NUP93 Nuclear pore complex protein Nup93 in Homo sapiens [Q8N1F7] (entries 1 to 260 of 1041)

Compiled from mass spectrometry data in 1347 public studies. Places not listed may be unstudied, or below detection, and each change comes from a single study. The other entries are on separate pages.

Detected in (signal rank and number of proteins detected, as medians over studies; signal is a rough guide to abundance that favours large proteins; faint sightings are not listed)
• embryoid bodies | #130 of 7200 (1 study)
• GSC456 glioblastoma stem cells | #160 of 7000 (1 study)
• cervical squamous cell carcinoma cells | #160 of 6300 (1 study)
• 1BR3-hTERT cells | #180 of 7400 (1 study)
• SNU-C5 cells (Homo sapiens with Escherichia coli) | #210 of 9100 (1 study)
• SNU-C5 cells | #220 of 8000 (1 study)
• T2 cells | #180 of 4700 (1 study)
• ovarian clear cell carcinoma cells | #200 of 6100 (1 study)
• iPSC-derived neuronal cells | #240 of 7600 (1 study)
• N/TERT-1 keratinocytes | #230 of 6900 (1 study)
• osteosarcoma cells | #230 of 7100 (1 study)
• MCF7 and T47D cells | #240 of 7400 (1 study)
• iPSC-derived neural cells | #270 of 8300 (1 study)
• NALM-6 cells | #260 of 8100 (1 study)
• LM2 cells | #260 of 7400 (1 study)
• 293T cells (Homo sapiens with Severe acute respiratory syndrome coronavirus 2) | #270 of 7600 (1 study)
• Flp-In T-REx 293 cells | #280 of 8300 (1 study)
• bladder cancer cell lines | #220 of 4900 (1 study)
• TEX cells | #260 of 6800 (1 study)
• embryonic stem cells | #270 of 7100 (6 studies, 180 to 820)
• pleura | #250 of 5500 (1 study)
• Huh7 cells (Homo sapiens with MERS coronavirus) | #270 of 6900 (1 study)
• A549-hACE2 cells (Homo sapiens with Severe acute respiratory syndrome coronavirus 2) | #280 of 6700 (1 study)
• MOLT-4 cells | #260 of 5600 (2 studies, 160 to 350)
• neural stem cells | #330 of 8400 (2 studies, 320 to 330)
• A549-hACE2 cells | #300 of 6700 (1 study)
• stem cell-derived cerebral organoids | #270 of 5600 (1 study)
• OCI-Ly1 cells | #330 of 7900 (1 study)
• giant cell tumor of bone cells | #310 of 7000 (1 study)
• 143B cells | #250 of 4500 (1 study)
• KBM-7 cells | #330 of 7500 (1 study)
• SF188 cells | #200 of 2800 (1 study)
• KM12L4a cells | #290 of 5600 (1 study)
• RC-K8 cells | #350 of 7800 (1 study)
• NCI-H1568 cells | #340 of 7200 (1 study)
• Panc 10.05 cells | #290 of 5500 (1 study)
• iPSC-derived cardiac cells | #330 of 6800 (1 study)
• bone marrow mesenchymal stem cells | #300 of 5500 (2 studies, 220 to 370)
• fibroblasts (Homo sapiens with Human betaherpesvirus 5) | #340 of 6900 (1 study)
• CHME3 cells | #250 of 3800 (1 study)
• A549 cells (Homo sapiens with Simian adenovirus Y25 with Severe acute respiratory syndrome coronavirus 2) | #340 of 6400 (1 study)
• MDA-MB-231-LM2 cells | #330 of 5600 (1 study)
• naive pluripotent stem cells | #290 of 4300 (1 study)
• RH36 cells | #300 of 4300 (1 study)
• HFFF-TERT fibroblasts (Homo sapiens with Human betaherpesvirus 5) | #380 of 7000 (2 studies, 340 to 420)
• U1 cells (Homo sapiens with Human immunodeficiency virus 1) | #370 of 6400 (1 study)
• Hep3B2.1-7 cells | #370 of 6600 (1 study)
• MEL202 R625G-DEG cells | #410 of 7900 (1 study)
• KYSE-270 cells | #420 of 8300 (1 study)
• acute myeloid leukemia cells | #300 of 4300 (1 study)
• A1847 cells | #310 of 4400 (1 study)
• MAST109 cells | #440 of 8700 (1 study)
• GP2d cells | #370 of 6200 (1 study)
• Ewing sarcoma xenograft tumors (Homo sapiens with Mus musculus) | #360 of 5600 (1 study)
• HEK293 Flp-In cells | #440 of 8400 (1 study)
• HMC3 cells | #430 of 8100 (2 studies, 390 to 470)
• Huh7 cells (Homo sapiens with SARS coronavirus) | #400 of 6500 (1 study)
• tumor pericytes | #380 of 5600 (1 study)
• 1321N1 cells | #530 of 11000 (1 study)
• A549 cells (Homo sapiens with Human adenovirus C serotype 5) | #390 of 5600 (1 study)
• SNU-423 cells | #430 of 6600 (1 study)
• cancer cell lines | #440 of 6900 (2 studies, 230 to 650)
• Mast97 cells | #490 of 8700 (1 study)
• TIG-3 cells | #430 of 6700 (1 study)
• HBLAK cells | #260 of 2400 (1 study)
• LNCaP AI cells | #440 of 6700 (1 study)
• SW1990 cells | #450 of 7000 (1 study)
• HLE-B3 cells | #370 of 4600 (1 study)
• pancreatic cancer cells | #440 of 6300 (3 studies, 310 to 610)
• 293T cells | #410 of 5400 (2 studies, 260 to 560)
• induced pluripotent stem cells | #460 of 7000 (20 studies, middle half 360 to 670)
• proximal tubular epithelial cells | #440 of 6400 (1 study)
• KCNR cells | #520 of 8700 (1 study)
• fibroblasts (Homo sapiens with human cytomegalovirus) | #460 of 6600 (1 study)
• HepAD38 cells | #380 of 4400 (1 study)
• sperm | #330 of 3300 (8 studies, middle half 240 to 400)
• NB1 cells | #530 of 8300 (2 studies, 300 to 760)
• Hs 578T cells | #440 of 5600 (2 studies, 410 to 480)
• BT-549 cells | #450 of 5900 (4 studies, 220 to 1500)
• HSMM-C3 cells | #380 of 4100 (1 study)
• Expi293F cells | #350 of 3400 (1 study)
• lymphoblastoid cells | #360 of 3600 (2 studies, 350 to 370)
• JJN-3 cells | #560 of 8400 (1 study)
• MDA-MB-435 cells | #280 of 2000 (1 study)
• CD8+ CAR-T cells | #490 of 6400 (1 study)
• KG-1 cells | #480 of 6000 (1 study)
• synovial membrane | #510 of 7000 (1 study)
• RD cells | #540 of 7700 (2 studies, 400 to 690)
• astrocytes (Homo sapiens with Human immunodeficiency virus 1 with Severe acute respiratory syndrome coronavirus 2) | #460 of 5600 (1 study)
• OKF6/TERT1 cells | #400 of 4100 (1 study)
• iPSC-derived retinal pigment epithelium | #540 of 7600 (1 study)
• SU.86.86 cells | #560 of 7900 (1 study)
• gastric cancer cell lines | #550 of 7500 (1 study)
• MEG-01 cells | #540 of 7300 (2 studies, 370 to 720)
• mesangial cells | #530 of 6800 (1 study)
• HFFF2 cells (Homo sapiens with Human betaherpesvirus 5) | #530 of 6800 (1 study)
• Patu-T cells | #340 of 2800 (1 study)
• kidney tubular epithelial cells | #610 of 9200 (1 study)
• peripheral blood mononuclear cells | #490 of 5900 (5 studies, 260 to 2300)
• trophoblast stem cells | #460 of 5200 (2 studies, 450 to 480)
• HFFF-TERT fibroblasts (Homo sapiens with Vaccinia virus) | #540 of 6900 (2 studies, 460 to 620)
• T-REx-293 cells | #550 of 7100 (2 studies, 480 to 620)
• prostate cancer organoids | #550 of 7100 (1 study)
• hTERT RPE-1 cells | #550 of 7100 (3 studies, 440 to 680)
• iPSC-derived cardioids | #440 of 4600 (1 study)
• ML-2 cells | #500 of 5800 (1 study)
• MDA-MB-468 cells | #490 of 5600 (5 studies, 300 to 880)
• SiHa cells (Homo sapiens with Human papillomavirus type 16) | #410 of 3900 (1 study)
• astrocytes (Homo sapiens with Severe acute respiratory syndrome coronavirus 2) | #490 of 5600 (1 study)
• A549-ACE2 cells (Homo sapiens with Severe acute respiratory syndrome coronavirus 2) | #500 of 5700 (3 studies, 440 to 1100)
• WM239A cells | #560 of 7200 (1 study)
• A549-ACE2 cells | #500 of 5700 (3 studies, 410 to 980)
• SCC13 cells | #440 of 4400 (1 study)
• PLB-985 cells | #510 of 5900 (1 study)
• HFFF-TERT fibroblasts | #550 of 6900 (2 studies, 480 to 620)
• Burkitt lymphoma tumor | #470 of 4900 (1 study)
• LS180 cells | #700 of 11000 (1 study)
• SaOS-2 cells | #560 of 7000 (1 study)
• NT2-D1 cells | #470 of 4800 (1 study)
• H460 cells | #470 of 4800 (2 studies, 200 to 740)
• brain endothelial cells | #620 of 8500 (1 study)
• trophectoderm-like cells | #630 of 8600 (1 study)
• cultured breast cell line | #570 of 6900 (1 study)
• SET-2 cells | #530 of 5900 (1 study)
• EA.hy926 cells | #610 of 7900 (2 studies, 430 to 790)
• iPS cells | #400 of 3400 (5 studies, 300 to 620)
• DKFZ-BT66 cells | #520 of 5700 (1 study)
• OCI-AML5 cells | #530 of 5900 (1 study)
• RKO cells | #510 of 5200 (9 studies, middle half 470 to 550)
• SK-N-SH cells | #410 of 3300 (1 study)
• HEK293T cells | #520 of 5300 (46 studies, middle half 400 to 730)
• PNT1A cells | #520 of 5300 (1 study)
• iPSC-derived podocytes | #420 of 3400 (1 study)
• cultured cancer cells | #660 of 8300 (1 study)
• retinal pigment epithelium | #610 of 7100 (1 study)
• HEL cells | #540 of 5500 (1 study)
• skin tumor | #580 of 6500 (1 study)
• osteoblasts | #610 of 7100 (1 study)
• HAP1 cells | #610 of 7000 (12 studies, middle half 240 to 680)
• AC16 cells | #590 of 6500 (2 studies, 220 to 950)
• KM12 cells | #540 of 5500 (2 studies, 480 to 600)
• NT2 cells | #570 of 6100 (2 studies, 510 to 630)
• PL-21 cells | #560 of 5700 (1 study)
• A549 cells (Homo sapiens with Influenza B virus) | #540 of 5300 (1 study)
• neuroblastoma cells | #380 of 2700 (2 studies, 290 to 480)
• HPNE cells | #520 of 4900 (1 study)
• SIG-M5 cells | #570 of 5800 (1 study)
• mammary xenograft tumor (Homo sapiens with Mus musculus) | #670 of 8100 (1 study)
• A673 cells | #570 of 5900 (2 studies, 330 to 820)
• SK-N-SH cells (Homo sapiens with Japanese encephalitis virus) | #420 of 3200 (1 study)
• LP-1 cells | #670 of 8100 (1 study)
• MRC-5 cells (Homo sapiens with Simian adenovirus Y25 with Severe acute respiratory syndrome coronavirus 2) | #580 of 5900 (1 study)
• LS1034 cells | #660 of 7900 (1 study)
• A-498 cells | #550 of 5300 (2 studies, 340 to 750)
• SCaBER cells | #550 of 5400 (1 study)
• T-ALL cells | #520 of 4800 (2 studies, 340 to 700)
• DKFZ-BT40 cells | #560 of 5600 (1 study)
• H441 cells | #660 of 7600 (3 studies, 570 to 780)
• epithelial cells | #400 of 2900 (1 study)
• fibroblasts (Homo sapiens with Murine respirovirus) | #650 of 7300 (1 study)
• pancreatic stellate cells | #490 of 4200 (1 study)
• Caco-2 cells (Homo sapiens with Severe acute respiratory syndrome coronavirus 2) | #540 of 5100 (4 studies, 300 to 770)
• iPSC-derived astrocytes (Homo sapiens with JC polyomavirus) | #660 of 7600 (1 study)
• SUM159PT cells | #570 of 5600 (6 studies, 200 to 1200)
• SH-SY5Y cells | #650 of 7100 (16 studies, middle half 430 to 1100)
• Kasumi-1 cells | #520 of 4500 (3 studies, 250 to 540)
• OCI-AML2 cells | #560 of 5200 (2 studies, 540 to 580)
• LS174T cells | #530 of 4700 (2 studies, 380 to 690)
• HEL92.1.7 cells | #590 of 5800 (1 study)
• H9 embryonic stem cells | #530 of 4600 (1 study)
• KG-1a cells | #600 of 6000 (1 study)
• Jurkat cells | #600 of 5900 (18 studies, middle half 430 to 900)
• OECM-1 cells | #640 of 6700 (1 study)
• SKM-1 cells | #610 of 6000 (1 study)
• OMM2.3 cells | #450 of 3300 (1 study)
• RS4;11 cells | #600 of 5800 (1 study)
• peripheral blood AML blasts | #590 of 5500 (1 study)
• OPM-2 cells | #710 of 8100 (1 study)
• HD-MB03 cells | #520 of 4300 (2 studies, 430 to 610)
• CD4+CCR6+ T cells | #560 of 5000 (1 study)
• ERα-CALUX cells | #550 of 4700 (1 study)
• dermal microvascular endothelial cells | #650 of 6700 (2 studies, 260 to 1000)
• Flp-In 293 cells | #700 of 7700 (1 study)
• C-28/I2 cells | #500 of 3800 (1 study)
• HK-2 cells (Homo sapiens with Severe acute respiratory syndrome coronavirus 2) | #530 of 4300 (1 study)
• U937 cells | #590 of 5400 (6 studies, 230 to 1500)
• medulloblastoma | #710 of 7700 (2 studies, 680 to 740)
• JeKo-1 cells | #600 of 5500 (1 study)
• kidney endothelial cells | #740 of 8500 (1 study)
• JHOC-5 cells | #670 of 6900 (2 studies, 400 to 940)
• PSN1 cells | #760 of 8900 (1 study)
• ME-1 cells | #620 of 5800 (1 study)
• HCT116 cells | #590 of 5300 (33 studies, middle half 440 to 670)
• CD4+ T cells | #590 of 5200 (4 studies, 300 to 890)
• peripheral blood leukemia cells | #610 of 5600 (3 studies, 610 to 710)
• urothelial tumoroids | #510 of 3800 (1 study)
• NB4 cells | #580 of 4900 (2 studies, 460 to 690)
• Huh7 cells | #660 of 6500 (12 studies, middle half 470 to 780)
• 1411H cells | #380 of 2100 (1 study)
• OV231 cells | #700 of 7200 (1 study)
• induced hepatocytes | #630 of 5900 (1 study)
• lung endothelial cells | #760 of 8500 (1 study)
• NCI-H23 cells | #610 of 5400 (2 studies, 560 to 670)
• SK-N-SH cells (Homo sapiens with West Nile virus) | #470 of 3200 (1 study)
• medulloblastoma tumor | #760 of 8300 (1 study)
• SD-1 cells | #630 of 5700 (1 study)
• K562 cells | #640 of 5900 (24 studies, middle half 360 to 760)
• LPS141 cells | #680 of 6600 (1 study)
• hCMEC/D3 cells | #620 of 5500 (2 studies, 510 to 740)
• SK-MEL-147 cells | #750 of 8000 (1 study)
• A549 cells (Homo sapiens with Influenza A virus) | #710 of 7100 (4 studies, 380 to 940)
• liver endothelial cells | #780 of 8400 (1 study)
• hESC-derived organoids | #720 of 7200 (1 study)
• SK-N-BE(2) cells (Homo sapiens with Human alphaherpesvirus 3) | #640 of 5600 (1 study)
• HCCLM3 cells | #650 of 5800 (1 study)
• U251 cells | #630 of 5400 (3 studies, 440 to 680)
• TT cells | #770 of 8100 (1 study)
• iPSC-derived microglia | #700 of 6700 (2 studies, 300 to 1100)
• cardiac endothelial cells | #790 of 8400 (1 study)
• DU145 cells | #680 of 6200 (2 studies, 640 to 730)
• SEM cells | #780 of 8100 (1 study)
• THP-1 macrophages (Homo sapiens with Vaccinia virus) | #740 of 7200 (1 study)
• Huh7 cells (Homo sapiens with Severe acute respiratory syndrome coronavirus 2) | #670 of 5900 (2 studies, 330 to 1000)
• H1299 cells | #740 of 7300 (3 studies, 690 to 950)
• urothelial tumor cells | #530 of 3700 (1 study)
• EOL-1 cells | #670 of 5900 (1 study)
• pluripotent stem cells | #660 of 5600 (1 study)
• glioblastoma stem cells | #470 of 2900 (2 studies, 140 to 810)
• neural stem cell spheroids | #450 of 2600 (1 study)
• THP-1 cells (Homo sapiens with Semliki Forest virus) | #620 of 4900 (1 study)
• U2OS cells | #610 of 4800 (20 studies, middle half 390 to 900)
• Merkel cell carcinoma xenograft tumor (Homo sapiens with Mus musculus) | #910 of 11000 (1 study)
• cholangiocytes | #770 of 7500 (1 study)
• iPSC-derived myoblasts | #670 of 5700 (1 study)
• BLM cells | #780 of 7700 (1 study)
• UT-7 cells | #680 of 5900 (1 study)
• BT-474 cells | #680 of 5800 (4 studies, 360 to 1200)
• OCI-AML3 cells | #590 of 4300 (3 studies, 420 to 1400)
• HFFF-TERT fibroblasts (Homo sapiens with human cytomegalovirus) | #680 of 5800 (1 study)
• WaGa cells (Homo sapiens with Merkel cell polyomavirus) | #580 of 4200 (1 study)
• blood outgrowth endothelial cells | #820 of 8300 (1 study)
• SKOV3-IP1 cells | #710 of 6300 (1 study)
• SNU-387 cells | #720 of 6300 (2 studies, 64 to 1400)
• patient-derived tumoroids | #730 of 6600 (1 study)
• IMR-90 cells | #780 of 7500 (1 study)
• K029A cells | #730 of 6600 (1 study)
• SK-MEL-28 cells | #750 of 7000 (2 studies, 640 to 870)
• HEK293 cells | #660 of 5400 (53 studies, middle half 480 to 860)
• CD4+ CAR-T cells | #650 of 5100 (1 study)
• NCI-H1975 cells | #670 of 5500 (2 studies, 570 to 770)
• SW480 cells | #730 of 6500 (9 studies, middle half 630 to 850)
• RPMI-8226 cells | #640 of 4900 (3 studies, 510 to 710)
• MIA PaCa-2 cells | #650 of 5100 (13 studies, middle half 300 to 770)
• RD cells (Homo sapiens with Enterovirus A71) | #460 of 2600 (1 study)
• HaCaT cells (Homo sapiens with Human alphaherpesvirus 1) | #700 of 5800 (1 study)
• CCRF-CEM cells | #550 of 3600 (1 study)
• P12-ICHIKAWA cells | #530 of 3300 (1 study)
• neural progenitor cells | #700 of 5700 (5 studies, 460 to 1100)
• BJ-5ta cells | #740 of 6400 (1 study)
• HMy2.C1R cells | #810 of 7700 (1 study)